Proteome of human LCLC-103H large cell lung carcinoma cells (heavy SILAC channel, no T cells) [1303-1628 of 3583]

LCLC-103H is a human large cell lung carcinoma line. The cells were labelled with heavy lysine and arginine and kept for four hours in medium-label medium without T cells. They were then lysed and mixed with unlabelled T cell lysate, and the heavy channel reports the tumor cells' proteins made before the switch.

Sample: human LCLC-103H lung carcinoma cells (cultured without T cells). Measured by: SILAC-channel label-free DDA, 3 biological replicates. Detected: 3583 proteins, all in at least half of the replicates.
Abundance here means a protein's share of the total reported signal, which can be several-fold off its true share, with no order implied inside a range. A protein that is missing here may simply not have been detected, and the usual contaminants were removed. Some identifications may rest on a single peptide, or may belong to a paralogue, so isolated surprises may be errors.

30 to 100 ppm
ATP-binding cassette sub-family D member 3 (ABCD3); Putative protein-lysine deacylase ABHD14B (ABHD14B); Abl interactor 1 (ABI1); Complex I assembly factor ACAD9, mitochondrial (ACAD9); Short/branched chain specific acyl-CoA dehydrogenase, mitochondrial (ACADSB); Golgi resident protein GCP60 (ACBD3); Medium-chain acyl-CoA ligase ACSF2, mitochondrial (ACSF2); Actin-like protein 6A (ACTL6A); Protein argonaute-2 (AGO2).
S-adenosylhomocysteine hydrolase-like protein 1 (AHCYL1); A-kinase anchor protein 8-like (AKAP8L); 4-trimethylaminobutyraldehyde dehydrogenase (ALDH9A1); AP-2 complex subunit alpha-2 (AP2A2); AP-2 complex subunit mu (AP2M1); AP-3 complex subunit mu-1 (AP3M1); Apoptosis inhibitor 5 (API5); ADP-ribosylation factor GTPase-activating protein 3 (ARFGAP3); Acid ceramidase (ASAH1).
Probable bifunctional dTTP/UTP pyrophosphatase/methyltransferase protein (ASMTL); ATP synthase F(0) complex subunit e, mitochondrial (ATP5ME); V-type proton ATPase subunit F (ATP6V1F); V-type proton ATPase subunit G 1 (ATP6V1G1); BPTF-associated chromatin complex component 1 (BACC1); Large proline-rich protein BAG6 (BAG6); B-cell lymphoma/leukemia 10 (BCL10); BH3-interacting domain death agonist (BID); Biliverdin reductase A (BLVRA).
Flavin reductase (NADPH) (BLVRB); Bromodomain-containing protein 4 (BRD4); Cell adhesion molecule 1 (CADM1); Adenylyl cyclase-associated protein 2 (CAP2); Chromobox protein homolog 1 (CBX1); Coiled-coil domain-containing protein 6 (CCDC6); CD276 antigen (CD276); CD2 antigen cytoplasmic tail-binding protein 2 (CD2BP2); Charged multivesicular body protein 5 (CHMP5).
Calcineurin B homologous protein 1 (CHP1); Chromatin target of PRMT1 protein (CHTOP); Cold-inducible RNA-binding protein (CIRBP); CDGSH iron-sulfur domain-containing protein 1 (CISD1); CDGSH iron-sulfur domain-containing protein 2 (CISD2); Cytoskeleton-associated protein 5 (CKAP5); N-acylneuraminate cytidylyltransferase (CMAS); COX assembly mitochondrial protein homolog (CMC1); CCHC-type zinc finger nucleic acid binding protein (CNBP).
Cytochrome c oxidase assembly factor 4 homolog, mitochondrial (COA4); Cytochrome c oxidase assembly factor 6 homolog (COA6); COP9 signalosome complex subunit 8 (COPS8); Coatomer subunit zeta-1 (COPZ1); Cytochrome c oxidase subunit 7A2, mitochondrial (COX7A2); Oxygen-dependent coproporphyrinogen-III oxidase, mitochondrial (CPOX); Serine/threonine-protein phosphatase CPPED1 (CPPED1); Cleavage and polyadenylation specificity factor subunit 6 (CPSF6); Rootletin (CROCC).
Beta/gamma crystallin domain-containing protein 1 (CRYBG1); Cysteine and glycine-rich protein 1 (CSRP1); Beta-catenin-like protein 1 (CTNNBL1); CTP synthase 1 (CTPS1); Lysosomal protective protein (CTSA); CTTNBP2 N-terminal-like protein (CTTNBP2NL); CYFIP-related Rac1 interactor B (CYRIB); CXXC motif containing zinc binding protein (CZIB); Small ribosomal subunit protein mS29 (DAP3).
DAZ-associated protein 1 (DAZAP1); Probable ATP-dependent RNA helicase DDX6 (DDX6); 7-dehydrocholesterol reductase (DHCR7); Protein diaphanous homolog 1 (DIAPH1); Disks large-associated protein 4 (DLGAP4); DnaJ homolog subfamily B member 6 (DNAJB6); DnaJ homolog subfamily C member 7 (DNAJC7); Dynamin-2 (DNM2); Aspartyl aminopeptidase (DNPEP).
Developmentally-regulated GTP-binding protein 1 (DRG1); Desmoplakin (DSP); Thymidylate kinase (DTYMK); Dual specificity protein phosphatase 3 (DUSP3); Transcription factor COE2 (EBF2); Enoyl-CoA delta isomerase 1, mitochondrial (ECI1); Proteasome adapter and scaffold protein ECM29 (ECPAS); Enhancer of mRNA-decapping protein 4 (EDC4); Eukaryotic translation elongation factor 1 epsilon-1 (EEF1E1).
EF-hand domain-containing protein D2 (EFHD2); Interferon-induced, double-stranded RNA-activated protein kinase (EIF2AK2); Eukaryotic translation initiation factor 3 subunit H (EIF3H); Eukaryotic translation initiation factor 5B (EIF5B); ER membrane protein complex subunit 1 (EMC1); Protein enabled homolog (ENAH); Mammalian ependymin-related protein 1 (EPDR1); Epsin-1 (EPN1); Epidermal growth factor receptor substrate 15-like 1 (EPS15L1).
Exosome complex component MTR3 (EXOSC6); Oxaloacetate tautomerase FAHD1, mitochondrial (FAHD1); Protein NOXP20 (FAM114A1); Protein FAM162A (FAM162A); Protein FAM98B (FAM98B); Squalene synthase (FDFT1); Fermitin family homolog 2 (FERMT2); Pre-mRNA 3'-end-processing factor FIP1 (FIP1L1); Peptidyl-prolyl cis-trans isomerase FKBP2 (FKBP2).
Protein flightless-1 homolog (FLII); Alpha-ketoglutarate-dependent dioxygenase FTO (FTO); pre-rRNA 2'-O-ribose RNA methyltransferase FTSJ3 (FTSJ3); H/ACA ribonucleoprotein complex subunit 1 (GAR1); Glutamate--cysteine ligase regulatory subunit (GCLM); Glycine cleavage system H protein, mitochondrial (GCSH); Gamma-glutamyl hydrolase (GGH); Glyoxalase domain-containing protein 4 (GLOD4); Glutaredoxin-1 (GLRX).
Glutaredoxin-related protein 5, mitochondrial (GLRX5); Guanine nucleotide-binding protein G(s) subunit alpha isoforms XLas (GNAS); COP9 signalosome complex subunit 1 (GPS1); Growth factor receptor-bound protein 2 (GRB2); Glutathione reductase, mitochondrial (GSR); GTP-binding protein 4 (GTPBP4); Histone deacetylase 1 (HDAC1); Hepatoma-derived growth factor-related protein 2 (HDGFL2); HEAT repeat-containing protein 1 (HEATR1).
Probable E3 ubiquitin-protein ligase HECTD4 (HECTD4); Beta-hexosaminidase subunit alpha (HEXA); Non-histone chromosomal protein HMG-14 (HMGN1); Protein Hook homolog 3 (HOOK3); Hippocalcin-like protein 1 (HPCAL1/HPCA); Very-long-chain 3-oxoacyl-CoA reductase (HSD17B12); Serine protease HTRA2, mitochondrial (HTRA2); Interferon-induced 35 kDa protein (IFI35); Inhibitor of nuclear factor kappa-B kinase-interacting protein (IKBIP).
Scaffold protein ILK (ILK); Probable E3 ubiquitin-protein ligase IRF2BPL (IRF2BPL); Integrin alpha-2 (ITGA2); Integrin beta-6 (ITGB6); Inosine triphosphate pyrophosphatase (ITPA); Katanin p60 ATPase-containing subunit A-like 2 (KATNAL2); Kinesin light chain 4 (KLC4); Importin subunit alpha-7 (KPNA6); Trans-3-hydroxy-L-proline dehydratase (L3HYPDH).
La-related protein 4 (LARP4); Legumain (LGMN); Leucyl-cystinyl aminopeptidase (LNPEP); Leucine-rich repeat-containing protein 47 (LRRC47); U6 snRNA-associated Sm-like protein LSm4 (LSM4); Lanosterol synthase (LSS); Luc7-like protein 3 (LUC7L3); Acyl-protein thioesterase 1 (LYPLA1); Melanoma-associated antigen C1 (MAGEC1).
Dual specificity mitogen-activated protein kinase kinase 2 (MAP2K2); MAPK-interacting and spindle-stabilizing protein-like (MAPK1IP1L); Methionine adenosyltransferase 2 subunit beta (MAT2B); Mitochondrial antiviral-signaling protein (MAVS); Muscleblind-like protein 1 (MBNL1); Multiple coagulation factor deficiency protein 2 (MCFD2); Malignant T-cell-amplified sequence 1 (MCTS1); NADP-dependent malic enzyme (ME1); NAD-dependent malic enzyme, mitochondrial (ME2).
Melanotransferrin (MELTF); Methionine aminopeptidase 1 (METAP1); Methionine aminopeptidase 2 (METAP2); Microfibrillar-associated protein 1 (MFAP1); Microsomal glutathione S-transferase 1 (MGST1); Neprilysin (MME); Large ribosomal subunit protein mL46 (MRPL46); Large ribosomal subunit protein mL49 (MRPL49); Large ribosomal subunit protein mL53 (MRPL53).
Small ribosomal subunit protein mS23 (MRPS23); Small ribosomal subunit protein uS7m (MRPS7); Monofunctional C1-tetrahydrofolate synthase, mitochondrial (MTHFD1L); Myosin-14 (MYH14); Unconventional myosin-Ib (MYO1B); N-alpha-acetyltransferase 15, NatA auxiliary subunit (NAA15); Gamma-soluble NSF attachment protein (NAPG); Nuclear cap-binding protein subunit 1 (NCBP1); Protein NDRG1 (NDRG1).
NADH dehydrogenase [ubiquinone] 1 alpha subcomplex assembly factor 2 (NDUFAF2); NADH dehydrogenase [ubiquinone] iron-sulfur protein 6, mitochondrial (NDUFS6); NADH dehydrogenase [ubiquinone] iron-sulfur protein 8, mitochondrial (NDUFS8); NADH dehydrogenase [ubiquinone] flavoprotein 1, mitochondrial (NDUFV1); Neudesin (NENF); Omega-amidase NIT2 (NIT2); Glycylpeptide N-tetradecanoyltransferase 1 (NMT1); NPC intracellular cholesterol transporter 1 (NPC1); Nuclear protein localization protein 4 homolog (NPLOC4).
GTPase NRas (NRAS); Vesicle-fusing ATPase (NSF); NSFL1 cofactor p47 (NSFL1C); NudC domain-containing protein 1 (NUDCD1); NudC domain-containing protein 2 (NUDCD2); ADP-ribose pyrophosphatase, mitochondrial (NUDT9); FMR1-interacting protein NUFIP2 (NUFIP2); Nuclear pore membrane glycoprotein 210 (NUP210); Nucleoporin Nup43 (NUP43).
Nucleoporin p54 (NUP54); Nucleoporin p58/p45 (NUP58); Optineurin (OPTN); Serine/threonine-protein kinase OSR1 (OXSR1); Platelet-activating factor acetylhydrolase IB subunit beta (PAFAH1B1); Platelet-activating factor acetylhydrolase IB subunit alpha1 (PAFAH1B3); PRKC apoptosis WT1 regulator protein (PAWR); Protein PBDC1 (PBDC1); PEST proteolytic signal-containing nuclear protein (PCNP).
Programmed cell death protein 4 (PDCD4); Phosducin-like protein 3 (PDCL3); PDZ and LIM domain protein 7 (PDLIM7); [Pyruvate dehydrogenase [acetyl-transferring]]-phosphatase 1, mitochondrial (PDP1); Pyridoxal kinase (PDXK); ATP-dependent 6-phosphofructokinase, liver type (PFKL); ATP-dependent 6-phosphofructokinase, muscle type (PFKM); Serine/threonine-protein phosphatase PGAM5, mitochondrial (PGAM5); PHD finger-like domain-containing protein 5A (PHF5A).
Phosphatidylinositol-binding clathrin assembly protein (PICALM); Peptidyl-prolyl cis-trans isomerase NIMA-interacting 4 (PIN4); Pirin (PIR); Urokinase plasminogen activator surface receptor (PLAUR); Perilipin-2 (PLIN2); Polyribonucleotide nucleotidyltransferase 1, mitochondrial (PNPT1); Polymerase delta-interacting protein 3 (POLDIP3); DNA-directed RNA polymerases I and III subunit RPAC2 (POLR1D); DNA-directed RNA polymerase II subunit RPB3 (POLR2C).
Peptidyl-prolyl cis-trans isomerase-like 1 (PPIL1); RelA-associated inhibitor (PPP1R13L); Protein phosphatase 1 regulatory subunit 14B (PPP1R14B); Neurabin-2 (PPP1R9B); Serine/threonine-protein phosphatase 2A catalytic subunit alpha isoform (PPP2CA); Polyglutamine-binding protein 1 (PQBP1); PRA1 family protein 2 (PRAF2); Peroxiredoxin-2 (PRDX2); Prolyl endopeptidase (PREP).
cAMP-dependent protein kinase type I-alpha regulatory subunit (PRKAR1A); Endothelial protein C receptor (PROCR); Pre-mRNA-processing factor 6 (PRPF6); Phosphoserine aminotransferase (PSAT1); Proteasome subunit beta type-10 (PSMB10); 26S proteasome non-ATPase regulatory subunit 10 (PSMD10); 26S proteasome non-ATPase regulatory subunit 8 (PSMD8); Prostaglandin reductase 1 (PTGR1); Sulfhydryl oxidase 2 (QSOX2).
Ras-related protein Rab-13 (RAB13); Ras-related protein Rab-1A (RAB1A); Ras-related protein Rab-5A (RAB5A); Ras-related protein Rab-9A (RAB9A); Ras-related protein Ral-A (RALA); RNA-binding protein 12 (RBM12); RNA-binding protein 25 (RBM25); Radixin (RDX); Receptor expression-enhancing protein 5 (REEP5).
Rho-related GTP-binding protein RhoG (RHOG); mRNA cap guanine-N(7) methyltransferase (RNMT); Ribulose-phosphate 3-epimerase (RPE); Large ribosomal subunit protein eL33 (RPL35A); Regulation of nuclear pre-mRNA domain-containing protein 1B (RPRD1B); Small ribosomal subunit protein uS12 (RPS23); Ras-related protein R-Ras (RRAS); Histone deacetylase complex subunit SAP18 (SAP18); Serine--tRNA ligase, mitochondrial (SARS2).
Sec1 family domain-containing protein 1 (SCFD1); Secernin-3 (SCRN3); Stromal cell-derived factor 2 (SDF2); Protein transport protein Sec61 subunit alpha isoform 1 (SEC61A1); Translocation protein SEC63 homolog (SEC63); Selenoprotein M (SELENOM); Semaphorin-7A (SEMA7A); Serpin B9 (SERPINB9); Splicing factor 3A subunit 2 (SF3A2).
Shootin-1 (SHTN1); WD40 repeat-containing protein SMU1 (SMU1); U5 small nuclear ribonucleoprotein 40 kDa protein (SNRNP40); Small nuclear ribonucleoprotein E (SNRPE); Small nuclear ribonucleoprotein G (SNRPG/SNRPGP15); Sorting nexin-12 (SNX12); Sorting nexin-6 (SNX6); Sorbitol dehydrogenase (SORD); Signal peptidase complex subunit 2 (SPCS2).
Sepiapterin reductase (SPR); Signal recognition particle 9 kDa protein (SRP9); Signal recognition particle receptor subunit beta (SRPRB); Serine/arginine repetitive matrix protein 1 (SRRM1); Serine/threonine-protein kinase 26 (STK26); Stathmin-2 (STMN2); Striatin (STRN); E3 ubiquitin-protein ligase CHIP (STUB1); Syntaxin-binding protein 2 (STXBP2).
Syntaxin-binding protein 3 (STXBP3); Succinate--CoA ligase [ADP-forming] subunit beta, mitochondrial (SUCLA2); Succinate--CoA ligase [ADP/GDP-forming] subunit alpha, mitochondrial (SUCLG1); Inactive C-alpha-formylglycine-generating enzyme 2 (SUMF2); Synemin (SYNM); FAST kinase domain-containing protein 4 (TBRG4); Very-long-chain enoyl-CoA reductase (TECR); Testin (TES); Nucleolysin TIAR (TIAL1).
Mitochondrial import inner membrane translocase subunit Tim8 B (TIMM8B); Tight junction protein 2 (TJP2); Transmembrane 9 superfamily member 3 (TM9SF3); Transmembrane emp24 domain-containing protein 4 (TMED4); Mitochondrial import receptor subunit TOM6 homolog (TOMM6); Torsin-1A-interacting protein 2 (TOR1AIP2); Trafficking protein particle complex subunit 3 (TRAPPC3); Triple functional domain protein (TRIO); Tubulin beta-2A chain (TUBB2A).
Alpha-taxilin (TXLNA); NEDD8-activating enzyme E1 catalytic subunit (UBA3); Ubiquitin-like modifier-activating enzyme 6 (UBA6); Ubiquitin-associated protein 2 (UBAP2); Ubiquitin-conjugating enzyme E2 D3 (UBE2D3); Ubiquitin-conjugating enzyme E2 G2 (UBE2G2); Ubiquitin-conjugating enzyme E2 K (UBE2K); Ubiquitin-conjugating enzyme E2 Z (UBE2Z); Nucleolar transcription factor 1 (UBTF).
Ubiquitin-fold modifier 1 (UFM1); Regulator of nonsense transcripts 1 (UPF1); Ubiquinol-cytochrome c reductase complex assembly factor 2 (UQCC2); Uroporphyrinogen decarboxylase (UROD); Ubiquitin carboxyl-terminal hydrolase 7 (USP7); Vesicle-associated membrane protein 2 (VAMP2); Vesicle-associated membrane protein 8 (VAMP8); Vesicle-associated membrane protein-associated protein B/C (VAPB); Vascular cell adhesion protein 1 (VCAM1).
Vacuolar protein sorting-associated protein 4B (VPS4B); Vacuolar protein sorting-associated protein VTA1 homolog (VTA1); WW domain-binding protein 11 (WBP11); Ribosome biogenesis protein WDR12 (WDR12); WD repeat-containing protein 43 (WDR43); Pre-mRNA-splicing regulator WTAP (WTAP); 5'-3' exoribonuclease 2 (XRN2); Transcriptional coactivator YAP1 (YAP1); Zinc finger CCCH domain-containing protein 14 (ZC3H14).
Zinc finger CCCH-type antiviral protein 1 (ZC3HAV1); Zinc finger protein ZPR1 (ZPR1).